## NUSAP1, Nucleolar and spindle-associated protein 1, Homo sapiens (entries 1 to 292 of 585)

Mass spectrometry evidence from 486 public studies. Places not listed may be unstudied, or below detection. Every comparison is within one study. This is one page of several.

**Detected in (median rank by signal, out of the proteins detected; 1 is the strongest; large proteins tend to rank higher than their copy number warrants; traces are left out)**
K029A cells; #240 of 6600 (1 study)
JJN-3 cells; #810 of 8400 (1 study)
HLE-B3 cells; #630 of 4600 (1 study)
SEM cells; #920 of 8100 (1 study)
RC-K8 cells; #1000 of 7800 (1 study)
NCI-H929 cells; #1300 of 8500 (1 study)
Flp-In T-REx 293 cells; #1300 of 8300 (1 study)
trophectoderm-like cells; #1400 of 8600 (1 study)
blood serum; #570 of 1300 (1 study)
KBM-7 cells; #1400 of 7500 (1 study)
SNU-C5 cells (Homo sapiens with Escherichia coli); #1600 of 9100 (1 study)
SK-N-BE(2) cells (Homo sapiens with Human alphaherpesvirus 3); #1300 of 5600 (1 study)
SNU-C5 cells; #1600 of 8000 (1 study)
OCI-Ly1 cells; #1600 of 7900 (1 study)
MOLT-4 cells; #1400 of 5600 (2 studies, 1100 to 1800)
BeWo b30 cells; #1200 of 4000 (1 study)
HMC3 cells; #1800 of 8100 (2 studies, 1700 to 1800)
HL-60 cells; #1400 of 4800 (2 studies, 1100 to 1700)
RS4;11 cells; #1600 of 5800 (1 study)
CD8+ CAR-T cells; #1600 of 6400 (1 study)
osteosarcoma cells; #1700 of 7100 (1 study)
LPS141 cells; #1700 of 6600 (1 study)
hematopoietic stem cells; #1200 of 3500 (1 study)
NALM-6 cells; #1900 of 8100 (1 study)
KM12 cells; #1600 of 5500 (2 studies, 1400 to 1700)
HSC-6 cells; #1200 of 3200 (1 study)
cervical squamous cell carcinoma cells; #1700 of 6300 (1 study)
HEL92.1.7 cells; #1700 of 5800 (1 study)
imBMEP-A cells; #1300 of 3500 (1 study)
HaCaT cells (Homo sapiens with Human alphaherpesvirus 1); #1700 of 5800 (1 study)
PEO1 cells; #1800 of 6300 (1 study)
HAP1 cells; #1900 of 7100 (10 studies, middle half 1600 to 2700)
OVCAR-3 cells; #2100 of 8700 (2 studies, 1500 to 2800)
U937 cells; #1800 of 5800 (5 studies, 920 to 3500)
Ishikawa cells; #1900 of 6800 (1 study)
OVCAR-8 cells; #1900 of 6600 (1 study)
Hep3B2.1-7 cells; #1900 of 6600 (1 study)
neural stem cells; #2200 of 8400 (2 studies, 1400 to 3100)
OV81.2 cells; #2100 of 7200 (1 study)
KMS-34 cells; #1700 of 4700 (1 study)
D283 Med cells; #2500 of 9600 (1 study)
AC16 cells (Homo sapiens with Severe acute respiratory syndrome coronavirus 2); #1700 of 4400 (1 study)
BT-20 cells; #2000 of 6000 (2 studies, 1200 to 2700)
KM12L4a cells; #1900 of 5600 (1 study)
Huh7 cells (Homo sapiens with Severe acute respiratory syndrome coronavirus 2); #2300 of 7600 (1 study)
SKOV3-IP1 cells; #2100 of 6300 (1 study)
ML-2 cells; #2000 of 5800 (1 study)
embryoid bodies; #2200 of 7200 (1 study)
MDA-MB-231-LM2 cells; #2000 of 5600 (1 study)
giant cell tumor of bone cells; #2200 of 7000 (1 study)
naive pluripotent stem cells; #1700 of 4300 (1 study)
293T cells (Homo sapiens with Severe acute respiratory syndrome coronavirus 2); #2300 of 7600 (1 study)
T cells; #1800 of 4800 (4 studies, 1400 to 2200)
OV231 cells; #2300 of 7200 (1 study)
1BR3-hTERT cells; #2300 of 7400 (1 study)
SKM-1 cells; #2100 of 6000 (1 study)
lymphoma cell lines; #2600 of 9100 (1 study)
MEL202 R625G-DEG cells; #2400 of 7900 (1 study)
NCI-H23 cells; #2100 of 6100 (2 studies, 2000 to 2200)
293T cells; #2400 of 7600 (1 study)
HPB-ALL cells; #1600 of 3200 (1 study)
SaOS-2 cells; #2300 of 7000 (1 study)
PLB-985 cells; #2100 of 5900 (1 study)
U2OS cells; #2300 of 6600 (13 studies, middle half 1800 to 3300)
LX-2 cells; #2400 of 7300 (2 studies, 1600 to 3100)
THP-1 cells; #2200 of 5900 (11 studies, middle half 1700 to 2600)
fibroblasts (Homo sapiens with Human betaherpesvirus 5); #2300 of 6900 (1 study)
1321N1 cells; #2900 of 11000 (1 study)
gastric cancer cell lines; #2500 of 7500 (1 study)
PL-21 cells; #2200 of 5700 (1 study)
RD cells (Homo sapiens with Enterovirus A71); #1500 of 2600 (1 study)
MDA-MB-468 cells; #2400 of 6700 (3 studies, 2300 to 2400)
SNU-423 cells; #2400 of 6600 (1 study)
embryonic stem cells; #2500 of 7200 (5 studies, 1100 to 2700)
OCI-AML3 cells; #2300 of 6000 (1 study)
HaCaT cells; #2700 of 8400 (3 studies, 1800 to 3800)
NCI-H660 cells; #2900 of 9500 (1 study)
HEL cells; #2200 of 5500 (1 study)
KG-1 cells; #2300 of 6000 (1 study)
ERα-CALUX cells; #2100 of 4700 (1 study)
renal proximal tubular epithelial cells (Homo sapiens with BK polyomavirus); #2700 of 7500 (1 study)
Huh7 cells (Homo sapiens with MERS coronavirus); #2500 of 6900 (1 study)
K562 cells; #2600 of 6900 (17 studies, middle half 1900 to 3600)
urothelial cells; #2700 of 7500 (1 study)
diffuse intrinsic pontine glioma cells; #1600 of 2600 (1 study)
HSB-2 cells; #1800 of 3300 (1 study)
SK-OV-3 cells; #2000 of 3900 (1 study)
cancer cell lines; #2600 of 6900 (2 studies, 2000 to 3200)
ovarian clear cell carcinoma cells; #2500 of 6100 (1 study)
neural progenitor cells; #2700 of 7500 (2 studies, 2100 to 3400)
pericytes (Homo sapiens with Severe acute respiratory syndrome coronavirus 2); #2500 of 6500 (1 study)
CD4+ T cells; #2800 of 7700 (2 studies, 2100 to 3500)
OMM2.3 cells; #1800 of 3300 (1 study)
renal proximal tubular epithelial cells; #2800 of 7500 (1 study)
MM6 cells; #2500 of 5900 (1 study)
SeAx cells; #1900 of 3500 (1 study)
urothelial cells (Homo sapiens with BK polyomavirus); #2800 of 7500 (1 study)
induced pluripotent stem cells; #2800 of 7800 (12 studies, middle half 2500 to 3600)
MIA PaCa-2 cells; #2500 of 6100 (5 studies, 1800 to 4600)
OCI-AML2 cells; #2500 of 6100 (1 study)
RPTEC/TERT1 cells; #2100 of 4000 (1 study)
bladder cancer cell lines; #2300 of 4900 (1 study)
MelJuSo cells; #2700 of 6700 (1 study)
SK-MEL-239 cells; #2300 of 4700 (1 study)
SD-1 cells; #2500 of 5700 (1 study)
Merkel cell carcinoma xenograft tumor (Homo sapiens with Mus musculus); #3400 of 11000 (1 study)
SET-2 cells; #2600 of 5900 (1 study)
AC16 cells; #2700 of 6500 (2 studies, 1700 to 3600)
UT-7 cells; #2600 of 5900 (1 study)
Huh7 cells (Homo sapiens with SARS coronavirus); #2700 of 6500 (1 study)
activated CD4+ T cells; #2000 of 3400 (1 study)
NB4 cells; #2600 of 6000 (1 study)
KG-1a cells; #2600 of 6000 (1 study)
SK-N-BE(2) cells; #2700 of 6600 (2 studies, 1600 to 3900)
HEK293T cells; #2700 of 6300 (25 studies, middle half 2100 to 4200)
SK-MEL-147 cells; #3000 of 8000 (1 study)
SW480 cells; #2900 of 7400 (6 studies, 2300 to 4000)
LP-1 cells; #3100 of 8100 (1 study)
A673 cells; #2600 of 5900 (2 studies, 1200 to 4100)
Jurkat cells; #2800 of 6500 (13 studies, middle half 1800 to 3300)
HFFF2 cells (Homo sapiens with Human betaherpesvirus 5); #2800 of 6800 (1 study)
HEK293 cells; #2900 of 7100 (26 studies, middle half 2100 to 3700)
pericytes (Homo sapiens with Human immunodeficiency virus 1 with Severe acute respiratory syndrome coronavirus 2); #2800 of 6500 (1 study)
BLM cells; #3000 of 7700 (1 study)
EOL-1 cells; #2600 of 5900 (1 study)
SIG-M5 cells; #2600 of 5800 (1 study)
HUVEC-CS cells; #2700 of 5900 (1 study)
MDA-MB-231 cells; #2700 of 6000 (16 studies, middle half 2300 to 3400)
T47D cells; #2600 of 5700 (4 studies, 2100 to 2900)
T2 cells; #2400 of 4700 (1 study)
OCI-AML5 cells; #2700 of 5900 (1 study)
SK-MEL-28 cells; #3700 of 11000 (1 study)
A549 cells; #3200 of 7700 (10 studies, middle half 2400 to 4800)
HCT116 cells; #2900 of 6500 (16 studies, middle half 2500 to 3200)
cultured cancer cells; #3300 of 8300 (1 study)
MEG-01 cells; #3100 of 7400 (1 study)
iPSC-derived cardiomyocytes; #3800 of 11000 (1 study)
Ewing sarcoma cells; #3100 of 7300 (1 study)
PeTa cells; #2200 of 3700 (1 study)
U251 cells; #3000 of 6600 (2 studies, 2700 to 3300)
A549-ACE2 cells; #2800 of 5700 (2 studies, 2400 to 3200)
RKO cells; #3100 of 7000 (5 studies, 1600 to 3200)
stem cell-derived cerebral organoids; #2800 of 5600 (1 study)
prostate tumor orthograft (Homo sapiens with Mus musculus); #2100 of 3100 (1 study)
SK-BR-3 cells; #2800 of 5700 (2 studies, 2700 to 3000)
MOLM-13 cells; #2900 of 5800 (3 studies, 1500 to 4200)
Mono-Mac-6 cells; #2900 of 6000 (1 study)
P12-ICHIKAWA cells; #2200 of 3300 (1 study)
PC-3 cells; #3100 of 6900 (5 studies, 2100 to 4700)
SUP-T1 cells; #2100 of 3100 (1 study)
BE(2)-C cells; #3300 of 7400 (1 study)
GAMG cells; #3200 of 7400 (1 study)
iPSC-derived cardiomyocyte differentiation culture; #2500 of 4400 (1 study)
HFFF-TERT fibroblasts (Homo sapiens with human cytomegalovirus); #3300 of 7300 (1 study)
CHME3 cells; #2400 of 3800 (1 study)
C-28/I2 cells; #2400 of 3800 (1 study)
THP-1 cells (Homo sapiens with Semliki Forest virus); #2700 of 4900 (1 study)
A549-ACE2 cells (Homo sapiens with Severe acute respiratory syndrome coronavirus 2); #3100 of 6300 (1 study)
KCNR cells; #3600 of 8700 (1 study)
Huh7 cells; #3400 of 7500 (8 studies, middle half 3000 to 3600)
KM12SM cells; #3200 of 6700 (1 study)
PNT1A cells; #2800 of 5300 (1 study)
OE33 cells; #2900 of 5500 (1 study)
MM.1S cells; #3100 of 6400 (4 studies, 1500 to 3800)
Caco-2 cells (Homo sapiens with Severe acute respiratory syndrome coronavirus 2); #2800 of 5100 (4 studies, 2100 to 3100)
UM-UC-3 cells; #2800 of 5200 (1 study)
LNCaP AI cells; #3200 of 6700 (1 study)
T-REx-293 cells; #3300 of 7100 (2 studies)
NB1 cells; #3600 of 8300 (2 studies, 3400 to 3700)
OECM-1 cells; #3200 of 6700 (1 study)
induced regulatory T cells; #2400 of 3500 (1 study)
LS180 cells; #4200 of 11000 (1 study)
CD4+ CAR-T cells; #2900 of 5100 (1 study)
HT-1080 cells; #3700 of 8200 (3 studies, 2600 to 5600)
Burkitt lymphoma tumor; #2800 of 4900 (1 study)
LS1034 cells; #3600 of 7900 (1 study)
MAST109 cells; #3800 of 8700 (1 study)
Caco-2 cells; #2900 of 5200 (5 studies, 2300 to 4800)
fibroblasts (Homo sapiens with human cytomegalovirus); #3300 of 6600 (1 study)
KYSE-270 cells; #3700 of 8300 (1 study)
LOUCY cells; #2500 of 3600 (1 study)
NCI-H1975 cells; #3700 of 7900 (1 study)
Panc-1 cells; #3400 of 6800 (4 studies, 2900 to 4600)
TIG-3 cells; #3400 of 6700 (1 study)
LNCaP cells; #3400 of 6700 (3 studies, 3400 to 3700)
NIH:OVCAR-3 cells; #2900 of 4900 (1 study)
SK-MEL-2 cells; #3400 of 6600 (1 study)
Calu-3 cells; #3600 of 7400 (1 study)
MV4-11 cells; #3400 of 6700 (4 studies, 2300 to 4200)
Ramos cells; #3200 of 5700 (2 studies, 2500 to 3800)
MCF-7 cells; #3600 of 7200 (13 studies, middle half 3200 to 4400)
DAOY cells; #3500 of 7000 (1 study)
LS174T cells; #3300 of 6000 (1 study)
TEX cells; #3500 of 6800 (1 study)
NCI-H2030 cells; #3200 of 5600 (2 studies, 3100 to 3200)
osteoblasts; #3600 of 7100 (1 study)
SU.86.86 cells; #3800 of 7900 (1 study)
JeKo-1 cells; #3200 of 5500 (1 study)
U1 cells (Homo sapiens with Human immunodeficiency virus 1); #3400 of 6400 (1 study)
HT-29 cells; #3900 of 8300 (4 studies, 3100 to 4100)
22Rv1 cells; #3200 of 5500 (4 studies, 2100 to 3700)
bone marrow mesenchymal stem cells; #3600 of 7100 (1 study)
glioma stem cells; #3600 of 7000 (3 studies, 2000 to 3700)
foreskin fibroblasts; #3700 of 7200 (1 study)
mammary epithelial and breast cancer cell lines; #2900 of 4300 (1 study)
enteroids; #3500 of 6300 (1 study)
Panc 10.05 cells; #3300 of 5500 (1 study)
HepG2 cells; #3900 of 7700 (7 studies, 2200 to 5600)
colon cancer cells; #3500 of 6100 (1 study)
LM3 cells; #3300 of 5300 (1 study)
A375 cells; #3700 of 6800 (5 studies, 1500 to 4200)
telencephalic organoids; #3500 of 5900 (1 study)
BT-549 cells; #3900 of 7200 (2 studies, 3300 to 4400)
prostate cancer cells; #3800 of 7100 (3 studies, 580 to 4700)
RPMI-8226 cells; #3600 of 6200 (2 studies, 2200 to 5000)
HFFF2 cells; #3700 of 6700 (1 study)
MD55A3 cells; #4000 of 7700 (1 study)
OVSAHO cells; #3200 of 5000 (1 study)
A549 cells (Homo sapiens with Influenza A virus); #4300 of 8600 (1 study)
SUM159PT cells; #3500 of 5600 (5 studies, 1600 to 4300)
H460 cells; #3800 of 6500 (1 study)
A431 cells; #4200 of 8000 (2 studies, 3200 to 5300)
HEK293T cells (Homo sapiens with Severe acute respiratory syndrome coronavirus 2); #3400 of 5200 (1 study)
Calu-3 cells (Homo sapiens with Severe acute respiratory syndrome coronavirus 2); #4100 of 7400 (1 study)
GP2d cells; #3700 of 6200 (1 study)
cerebral organoids; #4000 of 7200 (2 studies, 3000 to 5000)
ES-2 cells; #3300 of 4800 (1 study)
CaOV3 cells; #3400 of 5000 (1 study)
SH-SY5Y cells; #4300 of 8000 (10 studies, middle half 3600 to 4900)
Flp-In 293 cells; #4200 of 7700 (1 study)
ME-1 cells; #3700 of 5800 (1 study)
pericytes; #3900 of 6500 (1 study)
HFFF-TERT fibroblasts (Homo sapiens with Human betaherpesvirus 5); #4000 of 7000 (2 studies, 3300 to 4700)
MCF10A cells; #3600 of 5600 (1 study)
iPSC-derived astrocytes (Homo sapiens with JC polyomavirus); #4200 of 7600 (1 study)
bone marrow plasma cells; #3800 of 5900 (1 study)
HEK293 Flp-In cells; #4500 of 8400 (1 study)
COR-L24 cells; #4500 of 8500 (1 study)
AsPC-1 cells; #4000 of 6700 (1 study)
HMy2.C1R cells; #4300 of 7700 (1 study)
LM2 cells; #4300 of 7400 (1 study)
DLD-1 cells; #4800 of 9300 (2 studies, 4200 to 5400)
EGI-1 cells; #3800 of 5800 (1 study)
SW620 cells; #4300 of 7300 (2 studies, 4000 to 4500)
fibroblasts; #4200 of 7200 (2 studies, 3500 to 5000)
Kasumi-1 cells; #3900 of 5900 (1 study)
OPM-2 cells; #4500 of 8100 (1 study)
iPSC-derived neuronal cells; #4400 of 7600 (1 study)
luminal progenitor cells; #3900 of 5800 (1 study)
iPSC-derived microglia; #4100 of 6500 (1 study)
WM239A cells; #4300 of 7200 (1 study)
TT cells; #4600 of 8100 (1 study)
H441 cells; #4500 of 7700 (2 studies, 3800 to 5200)
MCF7 and T47D cells; #4400 of 7400 (1 study)
MFM223 and MDA-MB-231 cells; #4300 of 6900 (1 study)
DKFZ-BT66 cells; #4000 of 5700 (1 study)
KM12C cells; #4400 of 6800 (1 study)
SW1990 cells; #4500 of 7000 (1 study)
medulloblastoma; #4800 of 8200 (1 study)
A549-hACE2 cells; #4400 of 6700 (1 study)
A549-hACE2 cells (Homo sapiens with Severe acute respiratory syndrome coronavirus 2); #4400 of 6700 (1 study)
hESC-derived organoids; #4600 of 7200 (1 study)
medulloblastoma tumor; #4900 of 8300 (1 study)
colorectal cancer organoids; #4300 of 6200 (1 study)
VL-17A cells; #4300 of 6100 (1 study)
ovarian tumor; #4700 of 7300 (1 study)
colon organoids; #4800 of 7500 (1 study)
induced neurons; #5000 of 7800 (2 studies, 3700 to 6200)
umbilical vein endothelial cells; #4600 of 6700 (1 study)
Mast97 cells; #5300 of 8700 (1 study)
head and neck squamous cell carcinoma tumor; #5500 of 9200 (1 study)
IMR-90 cells; #5300 of 8500 (1 study)
placenta barrier model; #5000 of 7200 (1 study)
PSN1 cells; #6200 of 8900 (1 study)

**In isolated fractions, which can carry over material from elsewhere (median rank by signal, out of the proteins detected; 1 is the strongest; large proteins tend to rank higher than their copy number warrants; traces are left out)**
REH cells, nucleus; #260 of 1400 (1 study)
KBM-7 cells, chromatin; #630 of 3200 (1 study)
HAP1 cells, nucleus; #560 of 2400 (1 study)
fibroblasts, nucleus (Homo sapiens with Murine respirovirus); #990 of 6600 (1 study)
Huh7 cells, nucleus; #1000 of 4200 (1 study)
fibroblasts, nucleus; #1300 of 6600 (1 study)
HEK293 cells, chromatin; #1200 of 4500 (1 study)
HEK293F cells, nucleus; #1500 of 5100 (1 study)

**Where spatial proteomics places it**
nucleus; U2OS cells, NCI-H1975 cells, NCI-H727 cells, Flp-In 293 cells, HEK293 cells
high-density nucleosol, including ribosome; HCC827 cells, MCF7 cells, NCI-H322 cells, U251 cells

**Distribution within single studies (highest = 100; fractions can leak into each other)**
bone cancer cell lines 100, haematopoietic and lymphoid cancer cell lines 88, ovary cancer cell lines 71, esophagus cancer cell lines 68, down to thyroid cancer cells 26
HCC1954 cells 100, HCC1937 cells 76, HCC70 cells 73, LCC2 cells 71, down to SK-BR-3 cells 51
SUM149PT cells 100, BT-20 cells 65, HCC1143 cells 58, CAL-51 cells 48, down to HCC1419 cells 33
HCC1937 cells 100, HCC1599 cells 91, MDA-MB-453 cells 77, MDA-MB-468 cells 62, down to SUM185PE cells 33
embryoid bodies 100, induced pluripotent stem cells 80, foreskin fibroblasts 53
RS4;11 cells 100, HEL92.1.7 cells 94, U-937 cells 71, ML-2 cells 70, down to HL-60 cells 11
MHH-CALL-2 cells 100, 380 cells 99, HPB-ALL cells 99, NALL-1 cells 82, down to Kasumi-10 cells 22
induced pluripotent stem cells 100